**CCN family member 1 (CCN1), Homo sapiens (entries 1 to 291 of 582)**

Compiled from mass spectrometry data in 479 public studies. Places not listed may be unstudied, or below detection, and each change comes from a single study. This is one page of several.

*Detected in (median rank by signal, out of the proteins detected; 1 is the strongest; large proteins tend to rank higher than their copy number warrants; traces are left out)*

- 3D bone model — no. 71 of 3300 (1 study)
- blood outgrowth endothelial cells — no. 130 of 8300 (1 study)
- foreskin fibroblasts — no. 140 of 7200 (1 study)
- H226 cells — no. 120 of 3100 (1 study)
- SCC13 cells — no. 170 of 4400 (1 study)
- liver endothelial cells — no. 360 of 8400 (1 study)
- triple-negative breast cancer cells — no. 190 of 2300 (1 study)
- CHME3 cells — no. 250 of 3800 (1 study)
- cardiac endothelial cells — no. 370 of 8400 (1 study)
- ECRF24 cells — no. 240 of 3300 (1 study)
- HK-2 cells (Homo sapiens with Severe acute respiratory syndrome coronavirus 2) — no. 280 of 4300 (1 study)
- endothelial cells — no. 300 of 4300 (1 study)
- RPTEC/TERT1 cells — no. 270 of 3300 (2 studies, 120 to 410)
- renal proximal tubular epithelial cells — no. 410 of 7500 (1 study)
- aortic endothelial cells — no. 410 of 6100 (2 studies, 360 to 460)
- AC16 cells (Homo sapiens with Severe acute respiratory syndrome coronavirus 2) — no. 350 of 4400 (1 study)
- internal thoracic artery endothelial cells — no. 290 of 3000 (1 study)
- A1847 cells — no. 370 of 4400 (1 study)
- brain endothelial cells — no. 520 of 8500 (1 study)
- dermal lymphatic endothelial cells — no. 390 of 4600 (1 study)
- Hs68 cells — no. 200 of 1200 (1 study)
- ES-2 cells — no. 410 of 4800 (1 study)
- endothelial colony forming cells — no. 560 of 8300 (1 study)
- renal proximal tubular epithelial cells (Homo sapiens with BK polyomavirus) — no. 530 of 7500 (1 study)
- NCI-H1650 cells — no. 360 of 3300 (1 study)
- fibroblasts (Homo sapiens with Murine respirovirus) — no. 540 of 7300 (1 study)
- prostate cancer cells — no. 440 of 4500 (2 studies, 160 to 720)
- kidney endothelial cells — no. 620 of 8500 (1 study)
- coronary artery endothelial cells — no. 480 of 4700 (3 studies, 330 to 2700)
- SK-OV-3 cells — no. 450 of 3900 (3 studies, 380 to 2300)
- lung endothelial cells — no. 660 of 8500 (1 study)
- bone marrow-derived mesenchymal stromal cells — no. 190 of 650 (1 study)
- Panc-1 cells — no. 580 of 5900 (7 studies, 400 to 3100)
- mesangial cells — no. 630 of 6800 (1 study)
- HFFF-TERT fibroblasts (Homo sapiens with Vaccinia virus) — no. 660 of 6900 (2 studies, 630 to 700)
- SNU-387 cells — no. 660 of 6300 (2 studies, 320 to 1000)
- ACHN cells — no. 490 of 3400 (1 study)
- HUVEC — no. 670 of 6300 (6 studies, 130 to 3700)
- urothelial cells (Homo sapiens with BK polyomavirus) — no. 760 of 7500 (1 study)
- urothelial cells — no. 760 of 7500 (1 study)
- SK-N-SH cells (Homo sapiens with Severe acute respiratory syndrome coronavirus 2) — no. 600 of 4600 (1 study)
- WI-38 cells — no. 460 of 2500 (1 study)
- HFFF2 cells — no. 750 of 6700 (1 study)
- alveolar type 2 epithelial cells — no. 470 of 2600 (1 study)
- hTERT RPE-1 cells — no. 850 of 7100 (3 studies, 790 to 2100)
- lung microvascular endothelial cells — no. 690 of 4600 (1 study)
- OECM-1 cells — no. 850 of 6700 (1 study)
- skin fibroblasts — no. 660 of 4100 (7 studies, 130 to 2300)
- CaOV3 cells — no. 780 of 5000 (1 study)
- valve interstitial cells — no. 970 of 7600 (1 study)
- ARPE-19 cells — no. 910 of 6600 (2 studies, 540 to 1300)
- OVCAR-8 cells — no. 730 of 4100 (2 studies, 270 to 1200)
- HaCaT cells (Homo sapiens with Human alphaherpesvirus 1) — no. 870 of 5800 (1 study)
- HFFF-TERT fibroblasts — no. 950 of 6900 (2 studies, 880 to 1000)
- JHOC-5 cells — no. 960 of 6900 (2 studies, 390 to 1500)
- DAOY cells — no. 950 of 5900 (2 studies, 910 to 1000)
- BT40 cells — no. 840 of 4600 (1 study)
- gingival fibroblasts (Homo sapiens with Human alphaherpesvirus 1) — no. 900 of 5200 (1 study)
- Panc 10.05 cells — no. 980 of 5500 (1 study)
- 786-O cells — no. 620 of 2200 (1 study)
- LM2 cells — no. 1200 of 7400 (1 study)
- kidney tubular epithelial cells — no. 1300 of 9200 (1 study)
- iPSC-derived astrocytes (Homo sapiens with JC polyomavirus) — no. 1200 of 7600 (1 study)
- HFFF2 cells (Homo sapiens with Human betaherpesvirus 5) — no. 1200 of 6800 (1 study)
- HCC38 cells — no. 440 of 960 (1 study)
- dermal fibroblasts — no. 1100 of 5800 (7 studies, 600 to 3800)
- RCC4 cells — no. 1200 of 6300 (1 study)
- MDA-MB-231 cells — no. 1000 of 4500 (35 studies, middle half 400 to 1700)
- A549-hACE2 cells (Homo sapiens with Severe acute respiratory syndrome coronavirus 2) — no. 1300 of 6700 (1 study)
- BJ-5ta cells — no. 1200 of 6400 (1 study)
- HFFF-TERT fibroblasts (Homo sapiens with human cytomegalovirus) — no. 1200 of 5800 (1 study)
- LPS141 cells — no. 1300 of 6600 (1 study)
- dental pulp stem cells — no. 1100 of 4400 (1 study)
- placenta barrier model — no. 1400 of 7000 (1 study)
- fibroblasts — no. 1300 of 5700 (6 studies, 600 to 2400)
- HBEC3-KT cells — no. 1200 of 4600 (1 study)
- WM-266-4 cells — no. 850 of 2500 (1 study)
- T24 cells — no. 1400 of 6100 (2 studies, 850 to 1900)
- adipose-derived stem cells — no. 1000 of 3100 (1 study)
- NIH:OVCAR-3 cells — no. 1300 of 4900 (1 study)
- Calu-3 cells — no. 1600 of 7400 (2 studies, 890 to 2300)
- H4 neuroglioma cells — no. 1100 of 3500 (1 study)
- A549-hACE2 cells — no. 1500 of 6700 (1 study)
- LX-2 cells — no. 1600 of 7300 (2 studies, 1200 to 2000)
- SCaBER cells — no. 1400 of 5400 (1 study)
- aortic smooth muscle cells — no. 1400 of 5300 (1 study)
- HPDE cells — no. 970 of 2500 (1 study)
- K029A cells — no. 1600 of 6300 (1 study)
- iPSC-derived astrocytes — no. 1600 of 6800 (4 studies, 810 to 2500)
- osteoblasts — no. 1700 of 7100 (1 study)
- Calu-3 cells (Homo sapiens with Severe acute respiratory syndrome coronavirus 2) — no. 1700 of 7400 (4 studies, 700 to 3100)
- PL45 cells — no. 990 of 2500 (1 study)
- hepatic stellate cells — no. 1600 of 6400 (1 study)
- retinal pigment epithelium — no. 1700 of 7100 (1 study)
- IMR-90 cells — no. 1700 of 7500 (1 study)
- BT-549 cells — no. 1500 of 5400 (2 studies, 810 to 2200)
- HFF-1 cells — no. 1400 of 4700 (4 studies, 460 to 3400)
- astrocytes (Homo sapiens with Severe acute respiratory syndrome coronavirus 2) — no. 1500 of 5600 (1 study)
- DKFZ-BT40 cells — no. 1500 of 5600 (1 study)
- U251 cells — no. 1500 of 5400 (3 studies, 1100 to 5000)
- HT-1080 cells — no. 1900 of 8200 (3 studies, 920 to 2200)
- EA.hy926 cells — no. 1800 of 7900 (2 studies, 560 to 3100)
- HFFF-TERT fibroblasts (Homo sapiens with Human betaherpesvirus 5) — no. 1700 of 7000 (2 studies, 1400 to 2100)
- coronary artery smooth muscle cells — no. 1300 of 3600 (2 studies, 1000 to 1500)
- SW1990 cells — no. 1800 of 7000 (1 study)
- PC-3 cells — no. 1600 of 5500 (4 studies, 580 to 2200)
- cardiac organoids — no. 1600 of 5100 (2 studies, 730 to 2400)
- HFF-1 cells (Homo sapiens with Monkeypox virus) — no. 1200 of 3000 (1 study)
- BxPC-3 cells — no. 1100 of 2400 (1 study)
- H1792 cells — no. 1200 of 2900 (1 study)
- astrocytes (Homo sapiens with Human immunodeficiency virus 1 with Severe acute respiratory syndrome coronavirus 2) — no. 1700 of 5600 (1 study)
- KURAMOCHI cells — no. 1600 of 5100 (1 study)
- CuFi-5 cells — no. 1400 of 3700 (1 study)
- olfactory neuroepithelial cells — no. 1300 of 2900 (1 study)
- MRC-5 cells (Homo sapiens with Simian adenovirus Y25 with Severe acute respiratory syndrome coronavirus 2) — no. 1800 of 5900 (1 study)
- N/TERT-1 keratinocytes — no. 1900 of 6900 (1 study)
- HMC3 cells — no. 2100 of 8100 (2 studies, 1200 to 3100)
- SUM159PT cells — no. 1900 of 6200 (2 studies, 910 to 2900)
- astrocytes — no. 1800 of 5600 (1 study)
- glioblastoma cells — no. 2100 of 7200 (3 studies, 1100 to 4800)
- HaCaT cells — no. 2200 of 7700 (2 studies, 810 to 3500)
- HMEC-1 cells — no. 1400 of 3300 (1 study)
- RKO cells — no. 1900 of 5600 (4 studies, 54 to 4600)
- cancer-associated fibroblasts — no. 2000 of 6400 (1 study)
- H441 cells — no. 2200 of 7700 (2 studies, 270 to 4200)
- amniotic fluid cells — no. 1300 of 2700 (1 study)
- pancreatic islets — no. 1700 of 4700 (1 study)
- KYSE-270 cells — no. 2300 of 8300 (1 study)
- hTERT-BJ-5ta fibroblasts — no. 1200 of 2300 (1 study)
- DLD-1 cells — no. 2100 of 6600 (5 studies, 1500 to 5000)
- AC16 cells — no. 2100 of 6500 (2 studies, 1700 to 2500)
- SNU-423 cells — no. 2100 of 6600 (1 study)
- MRC-5 cells — no. 2000 of 5900 (1 study)
- synovial fibroblasts — no. 2000 of 6000 (1 study)
- DU145 cells — no. 2100 of 6200 (2 studies)
- Caki-1 cells — no. 1400 of 2800 (2 studies)
- intracellular in epithelial cells (Pseudomonas aeruginosa with Homo sapiens) — no. 1700 of 4200 (1 study)
- thoracic aorta — no. 2200 of 6800 (1 study)
- blastocyst — no. 2000 of 5800 (1 study)
- A431/CCKBR cells — no. 1600 of 3500 (1 study)
- A431 cells — no. 2400 of 8000 (2 studies, 820 to 4100)
- Ewing sarcoma cells — no. 2400 of 7300 (1 study)
- iPSC-derived retinal pigment epithelium — no. 2400 of 7600 (1 study)
- umbilical vein endothelial cells — no. 1800 of 4400 (4 studies, 110 to 2800)
- fibroblasts (Homo sapiens with Human betaherpesvirus 5) — no. 2300 of 6900 (1 study)
- bone marrow mesenchymal stromal cells — no. 1900 of 4800 (2 studies, 1600 to 2300)
- RD cells (Homo sapiens with Enterovirus A71) — no. 1400 of 2600 (1 study)
- myotubes — no. 1900 of 4800 (1 study)
- RPE1 cells — no. 1900 of 4600 (3 studies, 830 to 2800)
- HUVEC-CS cells — no. 2200 of 5900 (1 study)
- WM239A cells — no. 2400 of 7200 (1 study)
- proximal tubular epithelial cells — no. 2300 of 6400 (1 study)
- low-grade serous ovarian carcinoma cell lines — no. 2100 of 5500 (1 study)
- NCI-H838 cells — no. 1600 of 3100 (1 study)
- NCI-H1568 cells — no. 2500 of 7200 (1 study)
- SK-HEP-1 cells — no. 1800 of 3600 (1 study)
- CFPAC-1 cells — no. 1400 of 2300 (1 study)
- MFM223 and MDA-MB-231 cells — no. 2500 of 6900 (1 study)
- HPAC cells — no. 2400 of 6100 (1 study)
- DKFZ-BT66 cells — no. 2300 of 5700 (1 study)
- cardiac fibroblasts — no. 1500 of 2400 (1 study)
- RERF-LC-KJ cells — no. 1700 of 3300 (1 study)
- SaOS-2 cells — no. 2200 of 5400 (2 studies, 540 to 3900)
- embryonic stem cells — no. 2500 of 6900 (3 studies, 2500 to 4600)
- Huh7 cells — no. 2800 of 8200 (5 studies, 1400 to 4600)
- SGBS preadipocytes — no. 1600 of 2600 (1 study)
- mesenchymal stem cells — no. 2100 of 4800 (4 studies, 1900 to 3900)
- cartilage chondrocytes — no. 1700 of 3100 (1 study)
- QBI-293 cells — no. 2600 of 7000 (1 study)
- bronchial epithelial cells (Homo sapiens with Severe acute respiratory syndrome coronavirus 2) — no. 2300 of 5400 (1 study)
- iPSC-derived cardiac cells — no. 2600 of 6800 (1 study)
- iPSC-derived endothelial cells — no. 2600 of 6700 (1 study)
- embryoid bodies — no. 3100 of 9500 (1 study)
- MDA-MB-231-LM2 cells — no. 2400 of 5600 (1 study)
- aortic valve — no. 2000 of 3800 (1 study)
- AsPC-1 cells — no. 2200 of 4600 (2 studies, 1100 to 3200)
- SK-MEL-147 cells — no. 2900 of 8000 (1 study)
- 1BR3-hTERT cells — no. 2800 of 7400 (1 study)
- SiHa cells (Homo sapiens with Human papillomavirus type 16) — no. 2000 of 3900 (1 study)
- osteosarcoma cells — no. 2800 of 7100 (1 study)
- giant cell tumor of bone cells — no. 2800 of 7000 (1 study)
- dermal microvascular endothelial cells — no. 2700 of 6500 (1 study)
- keratinocytes — no. 2200 of 4400 (2 studies, 1900 to 2500)
- bronchial epithelial cells — no. 2200 of 4600 (2 studies, 2100 to 2300)
- trophectoderm stem cells — no. 1800 of 3000 (1 study)
- fibroblasts (Homo sapiens with human cytomegalovirus) — no. 2700 of 6600 (1 study)
- induced hepatocytes — no. 2600 of 5900 (1 study)
- myoblasts — no. 2000 of 3400 (1 study)
- Hs 766T cells — no. 1800 of 2700 (1 study)
- HCT116 cells — no. 3000 of 7400 (5 studies, 1800 to 4100)
- SU.86.86 cells — no. 3100 of 7900 (1 study)
- HAP1 cells — no. 3000 of 7100 (4 studies, 2300 to 3700)
- articular chondrocytes — no. 3000 of 7200 (1 study)
- placental villi — no. 2000 of 3200 (1 study)
- trophoblast stem cells — no. 2600 of 5200 (2 studies, 2300 to 2900)
- bronchial epithelial cells (Homo sapiens with Severe acute respiratory syndrome-related coronavirus) — no. 2700 of 5400 (1 study)
- bone marrow mesenchymal stem cells — no. 2700 of 5500 (2 studies, 2600 to 2700)
- H4 cells — no. 2600 of 5100 (1 study)
- MIA PaCa-2 cells — no. 2700 of 5600 (6 studies, 340 to 4100)
- NCI-H2030 cells — no. 2900 of 6500 (2 studies, 370 to 5500)
- carotid atherosclerotic plaque — no. 2400 of 4400 (1 study)
- myoblasts (Homo sapiens with Zika virus) — no. 2100 of 3300 (1 study)
- KGN cells — no. 2300 of 3800 (2 studies, 2200 to 2400)
- placental villi (Homo sapiens with Zika virus) — no. 2100 of 3200 (1 study)
- primary hepatocytes — no. 2700 of 5400 (2 studies, 2200 to 3300)
- neural stem cells — no. 3500 of 8400 (2 studies)
- A549 cells — no. 3100 of 6500 (10 studies, middle half 2200 to 3600)
- bone marrow mesenchymal progenitor cells — no. 2200 of 3500 (1 study)
- induced pluripotent stem cells — no. 3300 of 7300 (6 studies, 1700 to 4700)
- Hs 578T cells — no. 2900 of 5600 (2 studies, 2400 to 3400)
- brain microvascular endothelial cells — no. 2700 of 4700 (2 studies, 2600 to 2800)
- SK-N-SH cells (Homo sapiens with Japanese encephalitis virus) — no. 2200 of 3200 (1 study)
- cholangiocytes — no. 3400 of 7500 (1 study)
- NCI-H660 cells — no. 3900 of 9500 (1 study)
- iPSC-derived cardioids — no. 2700 of 4600 (1 study)
- U2OS cells — no. 3300 of 6700 (11 studies, middle half 1700 to 4400)
- pancreatic cancer cell lines — no. 2400 of 3500 (1 study)
- EGI-1 cells — no. 3100 of 5800 (1 study)
- cervical squamous cell carcinoma cells — no. 3300 of 6300 (1 study)
- HCT-15 cells — no. 3000 of 5400 (1 study)
- BLM cells — no. 3600 of 7700 (1 study)
- HPNE cells — no. 2900 of 4900 (1 study)
- A549 cells (Homo sapiens with Simian adenovirus Y25 with Severe acute respiratory syndrome coronavirus 2) — no. 3400 of 6400 (1 study)
- HFF-1 cells (Homo sapiens with Human betaherpesvirus 5) — no. 3000 of 5100 (1 study)
- lentoid bodies — no. 4000 of 8700 (1 study)
- 1321N1 cells — no. 4500 of 11000 (1 study)
- ChiPS4 cells — no. 2700 of 3900 (1 study)
- MelJuSo cells — no. 3500 of 6700 (1 study)
- IGROV1 cells — no. 3100 of 5200 (1 study)
- granulosa cells — no. 3300 of 5700 (1 study)
- cultured adipocytes — no. 3400 of 6000 (1 study)
- HLE-B3 cells — no. 3000 of 4600 (1 study)
- germinal vesicle oocytes — no. 3500 of 6000 (1 study)
- Caco-2 cells (Homo sapiens with Severe acute respiratory syndrome coronavirus 2) — no. 3500 of 6300 (2 studies, 2700 to 4400)
- A549 cells (Homo sapiens with Severe acute respiratory syndrome coronavirus 2) — no. 3500 of 6000 (2 studies, 3100 to 4000)
- iPSC-derived cardiomyocytes — no. 4400 of 8800 (2 studies)
- HEK293 cells — no. 4300 of 8400 (6 studies, 2200 to 7200)
- midbrain organoids — no. 3700 of 6300 (1 study)
- prostate cancer organoids — no. 4000 of 7100 (1 study)
- HepG2 cells — no. 4300 of 8200 (6 studies, 1100 to 5400)
- TIG-3 cells — no. 3900 of 6700 (1 study)
- HEK293T cells — no. 4400 of 8400 (2 studies, 4100 to 4700)
- interventricular septum — no. 3600 of 5400 (1 study)
- Hep3B2.1-7 cells — no. 3900 of 6600 (1 study)
- MCF7 cells — no. 4300 of 7800 (3 studies, 2700 to 4800)
- HT-29 cells — no. 4400 of 7500 (1 study)
- A549 cells (Homo sapiens with Influenza A virus) — no. 3800 of 5600 (3 studies, 2100 to 4500)
- gastric cancer cell lines — no. 4400 of 7500 (1 study)
- A375 cells — no. 4300 of 6800 (3 studies, 890 to 4400)
- Caco-2 cells — no. 4500 of 7400 (1 study)
- MDA-MB-468 cells — no. 3900 of 5600 (3 studies, 1700 to 6100)
- liver spheroids — no. 4100 of 5900 (1 study)
- glioma stem cells — no. 4500 of 7000 (1 study)
- MCF10A cells — no. 4900 of 8400 (2 studies, 4400 to 5400)
- Ishikawa cells — no. 4600 of 6800 (1 study)
- iPSC-derived neurons — no. 4600 of 6600 (1 study)
- lung — no. 5400 of 8800 (3 studies, 1700 to 5400)
- MEL202 R625G-DEG cells — no. 5200 of 7900 (1 study)
- GAMG cells — no. 5100 of 7400 (1 study)
- Flp-In 293 cells — no. 5300 of 7700 (1 study)
- trophectoderm-like cells — no. 5800 of 8600 (1 study)
- Merkel cell carcinoma xenograft tumor (Homo sapiens with Mus musculus) — no. 6700 of 11000 (1 study)

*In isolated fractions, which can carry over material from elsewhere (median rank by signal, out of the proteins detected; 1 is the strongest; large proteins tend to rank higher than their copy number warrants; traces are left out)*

- J82 cells, extracellular matrix — no. 1 of 430 (1 study)
- T24 cells, extracellular matrix — no. 3 of 880 (1 study)
- UM-UC-3 cells, extracellular matrix — no. 3 of 650 (1 study)
- iPSC-derived cardiac fibroblast matrix, decellularized extracellular matrix — no. 57 of 5700 (1 study)
- 786-O cells, extracellular vesicles — no. 22 of 690 (1 study)
- H1299 cells, extracellular vesicles — no. 22 of 640 (1 study)
- RPE-1 cells, cell-derived extracellular matrix — no. 39 of 1200 (1 study)
- HUVEC, extracellular matrix deposit — no. 50 of 1700 (1 study)
- HS-5 cells, culture medium — no. 66 of 1900 (1 study)
- HCC4011 cells, culture medium — no. 50 of 850 (1 study)
- HPDE6-C7 cells, cell-derived extracellular matrix — no. 41 of 570 (1 study)
- LAPC-4 cells, extracellular vesicles — no. 130 of 5600 (1 study)
- MDA-MB-231 cells, culture medium — no. 86 of 2300 (4 studies, 10 to 180)
- HUVEC, culture medium — no. 100 of 3100 (1 study)
- HBEC34-KT cells, culture medium — no. 140 of 5000 (1 study)
- N/TERT keratinocytes, culture medium — no. 52 of 740 (1 study)
- keratinocytes, culture medium — no. 74 of 1400 (2 studies, 26 to 120)
- PANC-1 cells, culture medium — no. 110 of 2200 (2 studies)
- RKO cells, culture medium — no. 110 of 2200 (1 study)
- glioblastoma cells, culture medium — no. 120 of 2400 (1 study)
- iPSC-derived astrocytes, culture medium — no. 140 of 3100 (1 study)
- H1975 cells, culture medium — no. 66 of 640 (1 study)
- pancreatic ductal adenocarcinoma cells, secretome — no. 160 of 3100 (1 study)
- lung cancer cell lines, culture medium — no. 180 of 4100 (1 study)
- dermal fibroblasts, extracellular matrix — no. 110 of 1400 (1 study)
- pancreatic stellate cells, culture medium — no. 140 of 2100 (1 study)
- LN-308 cells, culture medium — no. 100 of 1100 (1 study)
- fibroblasts, organelles (Homo sapiens with Murine respirovirus) — no. 260 of 6700 (1 study)
- pancreatic cells, culture medium — no. 65 of 370 (1 study)